Proteins in an ammonium carbonate extract of unroasted peanut seeds (Arachis hypogaea) (1 to 222 of 3108)

Ground, non-defatted peanut seeds were extracted in mildly alkaline ammonium carbonate buffer, then filtered and freeze-dried. The buffer evaporates entirely during freeze-drying. The extract is meant as a standardized reference material for testing the allergenicity of legume proteins, and its digest was measured by data-independent LC-MS/MS.

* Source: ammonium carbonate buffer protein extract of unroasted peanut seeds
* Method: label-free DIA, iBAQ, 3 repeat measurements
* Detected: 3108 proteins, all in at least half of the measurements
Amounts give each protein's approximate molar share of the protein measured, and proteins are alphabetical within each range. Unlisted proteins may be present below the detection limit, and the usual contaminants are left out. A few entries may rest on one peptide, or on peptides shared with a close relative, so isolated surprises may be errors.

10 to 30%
Gene or accession	Protein name
Ahy_A06g027766	Cupin type-1 domain-containing protein
Q647G9	Conglutin
Q6PSU2	Conglutin-7

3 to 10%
Gene or accession	Protein
P43238	Allergen Ara h 1, clone P41B
Q6T2T4	Storage protein

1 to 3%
Gene or accession	Name
A0A7U3PHA2	Seed storage globulin
Ahy_A06g029932	Oleosin Ara h 10.0101
Ara h 2	Ara h 2 allergen
ara h 3	Ara h 3 allergen
P02872	Galactose-binding lectin
P43237	Allergen Ara h 1, clone P17

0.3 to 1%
Id	Protein id	Protein name
A0A444Z090	A0A444Z090	Dehydrin
Ahy_A06g027410	A0A445CNJ4	Glucose and ribitol dehydrogenase
Ahy_A07g035489	A0A445CE04	Dehydrin
Ahy_B01g055454	A0A445AWA2	Desiccation-related protein PCC13-62
Ahy_B02g061524	B6CEX8	Non-specific lipid-transfer protein
Ahy_B03g068481	A0A445AA44	Cupin type-1 domain-containing protein
Ahy_B04g070188	A0A444ZFF7	Bet v I/Major latex protein domain-containing protein
Ahy_B06g079954	A0A444YGS2	Cupin type-1 domain-containing protein
Ahy_B06g081134	Q1HDS7	Superoxide dismutase
Ahy_B06g081675	A0A444YLR8	Cupin type-1 domain-containing protein
Ahy_B08g094357	A0A444Y8T2	Lipoxygenase
Ahy_B10g101457	A0A444WZJ4	glutathione transferase
Arah3	O82580	Glycinin
B3EWP3	B3EWP3	Defensin 1
B3EWP4	B3EWP4	Defensin 2
B6CG41	B6CG41	Non-specific lipid-transfer protein
LEA1-1	E5FHY0	Late embryogenesis abundant protein group 1 protein
LEA1-2	E5FHY1	Late embryogenesis abundant protein group 1 protein
Q647H2	Q647H2	Arachin Ahy-3

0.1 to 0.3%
Id	Protein id	Name
A0A444WWP3	A0A444WWP3	Glutaredoxin domain-containing protein
A0A444XQT1	A0A444XQT1	Peroxygenase
A0A444Z6W3	A0A444Z6W3	Ubiquitin-like domain-containing protein
A0A445BU36	A0A445BU36	Oleosin
A0A509ZX51	A0A509ZX51	Non-specific lipid transfer protein 2
A0A510A9S3	A0A510A9S3	Non-specific lipid-transfer protein
Ahy_A01g001123	A0A445EM48	Desiccation-related protein PCC13-62
Ahy_A02g005565	A0A445E780	Late embryogenesis abundant protein ECP63-like domain-containing protein
Ahy_A02g008586	A0A445EEP4	Cupin type-1 domain-containing protein
Ahy_A03g010367	A0A445DM34	Peroxiredoxin
Ahy_A03g011249	A0A445DQ58	UTP--glucose-1-phosphate uridylyltransferase
Ahy_A04g021207	A0A445DJL0	Lactoylglutathione lyase
Ahy_A06g027417	A0A445CNK3	Peptidase A1 domain-containing protein
Ahy_A06g027767	A0A445CPS9	Cupin type-1 domain-containing protein
Ahy_A07g032017	A0A444YD22	SHSP domain-containing protein
Ahy_A07g032979	T2B9M0	Fructose-bisphosphate aldolase
Ahy_A07g033251	A0A445C8P5	Aminopeptidase
Ahy_A07g033739	A0A445C9Y8	Protein disulfide-isomerase
Ahy_A07g035392	A0A445CDS5	Annexin
Ahy_A08g039893	A0A445BXM6	Seed biotin-containing protein SBP65
Ahy_A08g040016	A0A445BXW2	Bifunctional inhibitor/plant lipid transfer protein/seed storage helical domain-containing protein
Ahy_A09g042585	A0A444XRZ2	Copper transport protein
Ahy_A10g047467	Q45W86	Oleosin Ara h 11.0102
Ahy_B01g051722	A0A445AMN7	Gamma-interferon-inducible lysosomal thiol reductase
Ahy_B01g055872	A0A445AXF3	Glucose and ribitol dehydrogenase
Ahy_B02g058604	A0A445AEY9	Cupin type-1 domain-containing protein
Ahy_B03g068399	A0A445A9V2	Osmotin-like protein
Ahy_B05g079403	A0A444Z9S0	Cupin type-1 domain-containing protein
Ahy_B06g081734	A0A444YLZ4	Cupin type-1 domain-containing protein
Ahy_B06g082926	A0A444YP26	phosphopyruvate hydratase
Ahy_B06g084100	A0A444YR78	5-methyltetrahydropteroyltriglutamate--homocysteine S-methyltransferase
Ahy_B07g087830	A0A444YD29	SHSP domain-containing protein
Ahy_B08g088981	A0A444XWG6	Glyceraldehyde-3-phosphate dehydrogenase
Ahy_B08g090732	A0A444Y0J8	Phosphoglycerate kinase
Ahy_B08g094191	A0A444Y8D3	Triosephosphate isomerase
Ahy_B09g097457	Q2VMU0	Serine protease inhibitor
Ahy_B09g100138	N1NKG9	Late embryogenesis abundant protein
Ahy_Scaffold6g108211	B0YIU5	Ara h 8 allergen isoform
AnnAh6	A0A0F7GF62	Annexin
B5TYU1	B5TYU1	Arachin Arah3 isoform
DS421_19g637490	A0A6B9V498	Late embryogenesis abundant protein
DS421_19g664410	A0A6B9VF68	Peptidyl-prolyl cis-trans isomerase
LEA4-2	E5FHZ0	Late embryogenesis abundant protein group 4 protein
MT4a	Q0Q0Q9	Type 4 metallothionein
P01066	P01066	Bowman-Birk type proteinase inhibitor A-II
Q0GM57	Q0GM57	Iso-Ara h3

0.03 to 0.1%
Gene or accession	Accession	Protein
A0A089ZXL7	A0A089ZXL7	Peanut agglutinin variant
A0A0A6ZDR9	A0A0A6ZDR9	Serine hydroxymethyltransferase
A0A191UJ50	A0A191UJ50	Ribulose bisphosphate carboxylase large chain
A0A444X4V5	A0A444X4V5	Superoxide dismutase
A0A444XBV0	A0A444XBV0	40S ribosomal protein S12
A0A444XCY9	A0A444XCY9	Translation elongation factor EF1B beta/delta subunit guanine nucleotide exchange domain-containing protein
A0A444XKT9	A0A444XKT9	TCTP domain-containing protein
A0A444Y7Y0	A0A444Y7Y0	Elongation factor 1-alpha
A0A444ZBZ7	A0A444ZBZ7	Histone H4
A0A444ZEL4	A0A444ZEL4	Uncharacterized protein
A0A445A3E8	A0A445A3E8	Profilin
A0A445AFG1	A0A445AFG1	60S ribosomal protein L23
A0A445B112	A0A445B112	CCT-theta
A0A445BCY2	A0A445BCY2	Elongation factor 1-alpha
A0A445BSM5	A0A445BSM5	Enoyl reductase (ER) domain-containing protein
A0A445BTN8	A0A445BTN8	Protein CutA
A0A445D2M1	A0A445D2M1	Glutaredoxin-dependent peroxiredoxin
Ahy_A01g000771	A0A445EL42	Aspartic proteinase
Ahy_A01g001390	A0A445EN20	Heat shock 70 kDa protein
Ahy_A01g004004	A0A445EUK7	60S acidic ribosomal protein
Ahy_A01g004342	A0A445EVT5	Gamma-interferon-inducible lysosomal thiol reductase
Ahy_A02g004965	A0A445E5A0	UspA domain-containing protein
Ahy_A02g004966	A0A445E5K1	UspA domain-containing protein
Ahy_A02g006661	A0A445AKL9	Peptidase M24 domain-containing protein
Ahy_A02g006672	A0A445EAA7	Uncharacterized protein
Ahy_A03g011231	A0A445DQ50	DJ-1/PfpI domain-containing protein
Ahy_A03g012566	A0A445DTP6	Glutathione peroxidase
Ahy_A03g016214	A0A445E2K3	WIT1/2 N-terminal helical bundle domain-containing protein
Ahy_A03g016759	A0A445E480	Osmotin-like protein
Ahy_A03g016839	A0A445E4H2	Cupin type-1 domain-containing protein
Ahy_A04g017068	A0A445D9V5	Uncharacterized protein
Ahy_A04g017085	A0A445D9X7	14-3-3 domain-containing protein
Ahy_A05g022320	A0A444Z2W0	phosphoglucomutase (alpha-D-glucose-1,6-bisphosphate-dependent)
Ahy_A05g023475	Q6J1J8	Oleosin Ara h 14.0103
Ahy_A06g027072	A0A445CMJ7	Ribosomal protein L19
Ahy_A06g027730	A0A445CPR0	Cupin type-1 domain-containing protein
Ahy_A06g027908	A0A445CQ32	Late embryogenesis abundant protein ECP63-like domain-containing protein
Ahy_A06g029914	A0A445CUK1	NADP-dependent oxidoreductase domain-containing protein
Ahy_A07g035836	A0A445CEI5	Phosphoglycerate kinase
Ahy_A08g037744	A0A445BRP0	Catalase
Ahy_A08g038998	A0A445BUX1	Lipoxygenase
Ahy_A09g041385	A0A445BCL3	Peptidyl-prolyl cis-trans isomerase
Ahy_A09g045636	A0A444XFZ7	Actin
Ahy_A10g051098	A0A445BBK1	Uncharacterized protein
Ahy_A10g051188	A0A445BBW8	14-3-3 domain-containing protein
Ahy_A10g051270	A0A445BC76	Oil body-associated protein 2A
Ahy_B01g055429	A0A445AWB9	Bet v I/Major latex protein domain-containing protein
Ahy_B01g055796	A0A445AX60	Pyruvate, phosphate dikinase
Ahy_B02g061484	A0A445AL31	Non-specific lipid-transfer protein
Ahy_B03g061767	A0A444ZRU7	Adenosylhomocysteinase
Ahy_B03g066268	A0A445A3K7	Seed maturation protein
Ahy_B03g067213	A0A445A645	MD-2-related lipid-recognition domain-containing protein
Ahy_B03g067931	A0A445A8H5	Uncharacterized protein
Ahy_B03g068344	A0A445A9D6	Water stress and hypersensitive response domain-containing protein
Ahy_B03g068650	A0A445AAI3	Poly [ADP-ribose] polymerase
Ahy_B04g069068	A0A444ZBJ8	Oil body-associated protein 1A
Ahy_B05g073767	A0A444YX13	SHSP domain-containing protein
Ahy_B06g081745	A0A2R9ZPY0	Arachin Ahy-2
Ahy_B06g081885	A0A444YMB1	S-(hydroxymethyl)glutathione dehydrogenase
Ahy_B06g082878	A0A444YP60	Late embryogenesis abundant protein ECP63-like domain-containing protein
Ahy_B06g083092	A0A444YP93	Fructose-bisphosphate aldolase
Ahy_B08g089876	A0A444XZ28	Cysteine proteinase inhibitor
Ahy_B08g091330	A0A444Y1Y4	Seed maturation protein
Ahy_B08g092399	A0A444Y3Z7	DJ-1/PfpI domain-containing protein
Ahy_B08g094358	A0A444Y8X9	Lipoxygenase
Ahy_B09g095348	A0A444XDL1	Nucleoside diphosphate kinase
Ahy_B10g101080	A0A444WYS1	Uncharacterized protein
Ahy_B10g105758	Q45W87	Oleosin Ara h 11.0101
Ahy_Scaffold1g107324	A0A444WVD1	ACB domain-containing protein
DHN1	E5FHY3	Late embryogenesis abundant protein group 2 protein dehydrin
LEA3-7	E5FHY8	Late embryogenesis abundant protein group 3 protein
LEA5-2	E5FHZ2	Late embryogenesis abundant protein group 5 protein
P01067	P01067	Bowman-Birk type proteinase inhibitor B-II
Q647H1	Q647H1	Conarachin
RBCS	A0A445AUZ4	Ribulose bisphosphate carboxylase small subunit, chloroplastic
STO-B	A7LB59	11-beta-hydroxysteroid dehydrogenase B

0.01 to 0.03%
Id	Protein id	Protein name
A0A444WQD6	A0A444WQD6	Acyl-[acyl-carrier-protein] hydrolase
A0A444WRB8	A0A444WRB8	Thioredoxin domain-containing protein
A0A444WS90	A0A444WS90	Cupin type-1 domain-containing protein
A0A444X3E3	A0A444X3E3	40S ribosomal protein S16
A0A444X4J5	A0A444X4J5	hydroxyacylglutathione hydrolase
A0A444XAL3	A0A444XAL3	Uncharacterized protein
A0A444XPW8	A0A444XPW8	Malate dehydrogenase
A0A444XVP4	A0A444XVP4	Proteasome subunit alpha type
A0A444XX41	A0A444XX41	Elongation factor 1-gamma
A0A444XY32	A0A444XY32	GTP-binding nuclear protein
A0A444XZU4	A0A444XZU4	Bet v I/Major latex protein domain-containing protein
A0A444YD77	A0A444YD77	60S acidic ribosomal protein P0
A0A444ZM37	A0A444ZM37	60S ribosomal protein L7a
A0A444ZVW6	A0A444ZVW6	glutathione dehydrogenase (ascorbate)
A0A444ZWP4	A0A444ZWP4	40S ribosomal protein S6
A0A445A3T7	A0A445A3T7	Uncharacterized protein
A0A445A9Y3	A0A445A9Y3	Nascent polypeptide-associated complex subunit beta
A0A445AU69	A0A445AU69	Oleosin
A0A445BVX4	A0A445BVX4	60S ribosomal protein L12
A0A445BZV2	A0A445BZV2	40S ribosomal protein S28
A0A445CF09	A0A445CF09	Small ribosomal subunit protein uS2
A0A445DN91	A0A445DN91	Guanosine nucleotide diphosphate dissociation inhibitor
A0A445DYD5	A0A445DYD5	Seed maturation protein
A1E2B0	A1E2B0	11S seed storage globulin B1
Ahy_A01g000317	A0A445EJW2	Oleosin
Ahy_A01g002665	A0A445ER43	AAA+ ATPase domain-containing protein
Ahy_A01g004655	A0A445ANY1	Proteasome subunit alpha type
Ahy_A02g009846	A0A445EIE4	Water stress and hypersensitive response domain-containing protein
Ahy_A03g011517	A0A445DQZ1	SHSP domain-containing protein
Ahy_A04g017222	A0A445DAC4	Large ribosomal subunit protein uL23 N-terminal domain-containing protein
Ahy_A04g019093	A0A445DF95	pyruvate decarboxylase
Ahy_A04g020925	A0A445DIT9	Large ribosomal subunit protein uL6 alpha-beta domain-containing protein
Ahy_A04g021117	A0A445DJF9	Cystatin domain-containing protein
Ahy_A05g021784	A0A445CYN1	SHSP domain-containing protein
Ahy_A05g021924	A0A444YXD7	60S ribosomal protein L34
Ahy_A05g022553	A0A444Z225	Formate dehydrogenase, mitochondrial
Ahy_A05g023052	A0A445D2R2	Dehydrin
Ahy_A05g023440	A0A444YZ56	UspA domain-containing protein
Ahy_A06g026466	A0A445CKJ3	Cupin type-1 domain-containing protein
Ahy_A06g027455	A0A445CNQ2	Superoxide dismutase
Ahy_A06g028347	A0A445CR12	Uncharacterized protein
Ahy_A07g031814	A0A445C556	Ferritin
Ahy_A07g036101	A0A445CF85	Seed maturation protein
Ahy_A08g038456	A0A445BTG1	14-3-3 domain-containing protein
Ahy_A08g039902	A0A445BXM8	Acetohydroxy-acid reductoisomerase
Ahy_A09g045191	A0A445BLT5	ADP-ribosylation factor
Ahy_B01g055185	A0A445AVI1	Cytosol aminopeptidase domain-containing protein
Ahy_B01g056772	A0A445AZP6	Eukaryotic translation initiation factor 5A
Ahy_B02g057460	A0A445ACF8	Large ribosomal subunit protein uL18 C-terminal eukaryotes domain-containing protein
Ahy_B02g060016	A0A445AHU6	Inhibitor I9 domain-containing protein
Ahy_B02g060147	A0A445AI08	Cupin type-1 domain-containing protein
Ahy_B03g064220	A0A444ZYZ5	Histidine kinase/HSP90-like ATPase domain-containing protein
Ahy_B03g066347	A0A445A3S6	Malate dehydrogenase
Ahy_B03g067178	A0A445A5Z7	Dienelactone hydrolase domain-containing protein
Ahy_B03g068313	A0A445A9G8	UspA domain-containing protein
Ahy_B06g082919	A0A444YP80	Uncharacterized protein
Ahy_B08g092929	A0A444Y4X3	Protein kinase domain-containing protein
Ahy_B09g094651	A0A444XBZ0	60S ribosomal protein L27
Ahy_B09g095330	A0A444XDI9	Tr-type G domain-containing protein
Ahy_B09g099514	A0A444XUW9	formate--tetrahydrofolate ligase
Ahy_B09g099553	A0A444XU46	glutathione dehydrogenase (ascorbate)
Ahy_B10g101152	A0A444WYN1	pyruvate decarboxylase
B4UWA1	B4UWA1	Lactoylglutathione lyase
D8KXZ6	D8KXZ6	Enoyl-ACP reductase 1-1
DS421_19g665180	A0A6B9VD42	T-complex protein 1 subunit alpha
DS421_19g675950	A0A6B9VEY1	Heat shock protein
E9LFE8	E9LFE8	11S arachin
Q4U4M1	Q4U4M1	LEA protein
Q6R2U4	Q6R2U4	Calmodulin
STO-A	A7LB60	11-beta-hydroxysteroid dehydrogenase A

Storage proteins lead the list: conglutins (the 2S albumins Ara h 2 and Ara h 6), the vicilin Ara h 1 and the legumin Ara h 3. Several minor allergen families also appear, including oleosins Ara h 10 and Ara h 11, defensins, non-specific lipid-transfer proteins and a PR-10 protein (Ara h 8). These are accompanied by dehydrins and late embryogenesis abundant proteins typical of dry seeds.